== Cadaverine ==

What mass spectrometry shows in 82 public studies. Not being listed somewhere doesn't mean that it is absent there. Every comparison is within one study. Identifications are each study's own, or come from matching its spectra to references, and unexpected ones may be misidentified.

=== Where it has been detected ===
- blood plasma (Homo sapiens) | 5 studies
- feces (Homo sapiens) | 5 studies
- feces (microbial community with Homo sapiens) | 4 studies
- saliva (Homo sapiens) | 3 studies
- cecal contents (Mus musculus) | 3 studies
- urine (Homo sapiens) | 2 studies
- feces (Mus musculus) | 2 studies
- inflorescence (Arabidopsis thaliana) | 1 study
- leaf (Arabidopsis thaliana) | 1 study
- root (Arabidopsis thaliana) | 1 study
- skeletal muscle (Bos taurus) | 1 study
- whole animal (Caenorhabditis elegans) | 1 study
- mother bulb (Corydalis yanhusuo) | 1 study
- son bulb (Corydalis yanhusuo) | 1 study
- whole body (Drosophila melanogaster) | 1 study
- head (Drosophila melanogaster) | 1 study
- whole body (Drosophila pseudoobscura) | 1 study
- whole body (Drosophila sechellia) | 1 study
- whole body (Drosophila simulans) | 1 study
- larva (Duponchelia fovealis with Beauveria bassiana) | 1 study
- cultured cells (Eggerthella lenta) | 1 study
- fruit (Eriobotrya japonica) | 1 study
- cultured cells (Fusobacterium nucleatum) | 1 study
- cultured cells (Haemophilus influenzae) | 1 study
- latex (Hevea brasiliensis) | 1 study
- pancreas (Homo sapiens) | 1 study
- blood serum (Homo sapiens) | 1 study
- keratinocytes (Homo sapiens) | 1 study
- sputum (Homo sapiens) | 1 study
- BeWo cells (Homo sapiens) | 1 study
- cord blood plasma (Homo sapiens) | 1 study
- liver (Homo sapiens) | 1 study
- feces (Homo sapiens with microbial community) | 1 study
- jejunum lumen (Homo sapiens) | 1 study
- induced neurons (Homo sapiens) | 1 study
- thyroid (Homo sapiens) | 1 study
- A375 cells (Homo sapiens) | 1 study
- A549 cells (Homo sapiens) | 1 study
- rectal tumor (Homo sapiens) | 1 study
- CD8 CAR-T cells (Homo sapiens) | 1 study
- blood (Homo sapiens) | 1 study
- HEK293T cells (Homo sapiens) | 1 study
- IMR-90 cells (Homo sapiens) | 1 study
- MDA-MB-231 cells (Homo sapiens) | 1 study
- silage (Medicago sativa) | 1 study
- pupa (Megachile rotundata) | 1 study
- cecal contents (Mesocricetus auratus) | 1 study
- bone marrow (Mus musculus) | 1 study
- feces (Mus musculus with Escherichia coli) | 1 study
- cecal contents (Mus musculus with Bacteroides thetaiotaomicron with Collinsella aerofaciens with Eubacterium rectale with Parabacteroides distasonis with Edwardsiella tarda) | 1 study
- cecal contents (Mus musculus with Bacteroides thetaiotaomicron with Collinsella aerofaciens with Eubacterium rectale with Parabacteroides distasonis with Edwardsiella tarda with Clostridium sporogenes) | 1 study
- cecal contents (Mus musculus with Clostridium sporogenes) | 1 study
- cecal contents (Mus musculus with Anaerostipes sp.) | 1 study
- cecal contents (Mus musculus with Citrobacter portucalensis) | 1 study
- feces (Mus musculus with Bacteroides thetaiotaomicron with Collinsella aerofaciens with Eubacterium rectale with Parabacteroides distasonis with Edwardsiella tarda) | 1 study
- feces (Mus musculus with Bacteroides thetaiotaomicron with Collinsella aerofaciens with Eubacterium rectale with Parabacteroides distasonis with Edwardsiella tarda with Clostridium sporogenes) | 1 study
- feces (Mus musculus with Clostridium sporogenes) | 1 study
- feces (Mus musculus with Anaerostipes sp.) | 1 study
- feces (Mus musculus with Citrobacter portucalensis) | 1 study
- urine (Mus musculus) | 1 study
- urine (Mus musculus with Bacteroides thetaiotaomicron with Collinsella aerofaciens with Eubacterium rectale with Parabacteroides distasonis with Edwardsiella tarda) | 1 study
- urine (Mus musculus with Bacteroides thetaiotaomicron with Collinsella aerofaciens with Eubacterium rectale with Parabacteroides distasonis with Edwardsiella tarda with Clostridium sporogenes) | 1 study
- urine (Mus musculus with Bacteroides thetaiotaomicron) | 1 study
- urine (Mus musculus with Clostridium sporogenes) | 1 study
- urine (Mus musculus with Anaerostipes sp.) | 1 study
- urine (Mus musculus with Citrobacter portucalensis) | 1 study
- feces (Mus musculus with Bacteroides thetaiotaomicron) | 1 study
- peritoneal macrophages (Mus musculus) | 1 study
- cecum (Mus musculus with Escherichia coli) | 1 study
- cecum (Mus musculus with microbial community) | 1 study
- heart ventricle (Mus musculus) | 1 study
- skeletal muscle (Mus musculus) | 1 study
- subcutaneous adipose tissue (Mus musculus) | 1 study
- liver (Mus musculus) | 1 study
- colon mucosa (Mus musculus) | 1 study
- blood serum (Mus musculus) | 1 study
- stomach contents (Mus musculus) | 1 study
- proximal small intestine contents (Mus musculus) | 1 study
- mid small intestine contents (Mus musculus) | 1 study
- bone marrow-derived macrophages (Mus musculus with Escherichia coli) | 1 study
- cerebral cortex (Mus musculus) | 1 study
- leaf (Oryza sativa) | 1 study
- rumen fluid (Ovis aries) | 1 study
- cultured cells (Porphyromonas gingivalis) | 1 study
- hippocampus (Rattus norvegicus) | 1 study
- cortex (Rattus norvegicus) | 1 study
- hypothalamus (Rattus norvegicus) | 1 study
- gastrocnemius muscle (Rattus norvegicus) | 1 study
- kidney (Rattus norvegicus) | 1 study
- adrenal gland (Rattus norvegicus) | 1 study
- colon (Rattus norvegicus) | 1 study
- spleen (Rattus norvegicus) | 1 study
- ovary (Rattus norvegicus) | 1 study
- lung (Rattus norvegicus) | 1 study
- small intestine (Rattus norvegicus) | 1 study
- vena cava (Rattus norvegicus) | 1 study
- leaf (Sisymbrium officinale) | 1 study
- cultured cells (Staphylococcus aureus) | 1 study
- tadpole (Xenopus tropicalis) | 1 study
- tail (Xenopus tropicalis) | 1 study
- gut (microbial community with Mus musculus) | 1 study
- small intestine contents (microbial community with Mus musculus) | 1 study
- cecal contents (microbial community with Mus musculus) | 1 study
- feces (microbial community with Mus musculus) | 1 study
- small intestine lumen (microbial community with Homo sapiens) | 1 study
- stool (microbial community with Homo sapiens) | 1 study

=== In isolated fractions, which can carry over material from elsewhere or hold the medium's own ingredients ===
- cultured cells, culture medium (Eggerthella lenta) | 1 study
- cultured cells, culture medium (Veillonella parvula) | 1 study
- reactor water, culture medium (microbial community) | 1 study

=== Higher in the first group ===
- bone marrow-derived macrophages from mice; heat-killed E. coli (MOI 25, 18 h) vs untreated: 45× (n=3)
- bone marrow-derived macrophages from mice; heat-killed E. coli (MOI 50, 18 h) vs untreated: 53× (n=3)
- bone marrow-derived macrophages from mice; live E. coli (MOI 25, 18 h) vs untreated: 37× (n=3)
- bone marrow-derived macrophages differentiated in culture from mice; live E. coli (18 h) vs untreated, wild type: quantified only in WT live 18h (n=3)
- bone marrow-derived macrophages differentiated in culture from mice; heat-killed E. coli (18 h) vs untreated, wild type: quantified only in WT dead 18h (n=3)
- cecal contents of C57BL/6 mice; DSS colitis (1.5% DSS for 5 days) vs control: 3.2× (n=5)
- cecal contents of adult male Swiss Webster mice; five-member bacterial community vs germ-free: 25× (n=9)
- cecal contents of adult male Swiss Webster mice; six-member bacterial community vs germ-free: 41× (n=9)
- cecal contents of adult male Swiss Webster mice; Clostridium sporogenes mono-colonization vs germ-free: 9.4× (n=4)
- cecal contents of adult male Swiss Webster mice; conventional microbiota vs germ-free: 2.4× (n=3)
- cecal contents of adult male Swiss Webster mice; Citrobacter portucalensis mono-colonization vs germ-free: 19× (n=8)
- cecal contents of germ-free BALB/c mice; fiber-rich vs fiber-free diet, both germ-free: 4.2× (n=4)
- cecal contents of BALB/c mice colonized with a 14-member synthetic human gut microbiota vs cecal contents of germ-free BALB/c mice; 14SM colonization vs germ-free, both on fiber-free diet: 510× (n=4)
- cecal contents of BALB/c mice colonized with a 14-member synthetic human gut microbiota vs cecal contents of germ-free BALB/c mice; 14SM colonization vs germ-free, both on fiber-rich diet: 14× (n=4)
- cells of Staphylococcus aureus hVISA strain MM66; VISA mutant 2 vs parent strain MM66: 2× (n=3)
- cells of Staphylococcus aureus hVISA strain MM66; VISA mutant 3 vs parent strain MM66: 4.5× (n=3)
- feces of germ-free C57BL/6 mice; Escherichia coli colonization vs germ-free: 150× (n=3)
- feces of adult male Swiss Webster mice; six-member bacterial community vs germ-free: 57× (n=3)
- feces of adult male Swiss Webster mice; Bacteroides thetaiotaomicron mono-colonization vs germ-free: 1.9× (n=4)
- feces of adult male Swiss Webster mice; Clostridium sporogenes mono-colonization vs germ-free: 5.2× (n=4)
- feces of adult male Swiss Webster mice; Anaerostipes sp. mono-colonization vs germ-free: 1.6× (n=8); this study has 2 more such comparisons
- feces of infants and young children; age 24 months vs birth: 3× (n=40)
- feces of adult male C57BL/6 mice; Altered Schaedler flora colonization vs germ-free: 2.5× (n=6)
- whole pupae of the alfalfa leafcutting bee Megachile rotundata; red-eye pupae vs prepupae: 1.8× (n=20)

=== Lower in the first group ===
- cecal contents of BALB/c mice colonized with a 14-member synthetic human gut microbiota; fiber-rich vs fiber-free diet, both colonized with 14SM: 8.4× (n=4)
- stool of people with primary Clostridioides difficile infection; week 4 vs week 1 after diagnosis: 5× (n=36)
- feces of adult male C57BL/6 mice; specific pathogen free microbiota vs germ-free: 2.2× (n=6)
- kidney cortex of male Sprague Dawley rats; severe hyperglycemia (streptozotocin diabetes, standard insulin) vs non-diabetic control: 1.5× (n=12)
- whole pupae of the alfalfa leafcutting bee Megachile rotundata; melanized pupae vs red-eye pupae: 1.8× (n=20)
- roots of six-month-old potted Haloxylon salicornicum seedlings; 15 days of water withholding vs well-watered control: 150× (n=4)
- son bulbs of field-grown Corydalis yanhusuo; maturity period vs expansion period: 3.2× (n=3)
- urine of adult male Swiss Webster mice; conventional microbiota vs germ-free: 3.6× (n=3)
- whole Caenorhabditis elegans worms; fasting for 4 hours vs fed ad libitum: 2.5× (n=3)

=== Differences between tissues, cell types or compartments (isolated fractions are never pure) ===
- Corydalis yanhusuo; son bulb vs mother bulb, expansion period: 2× higher (n=3)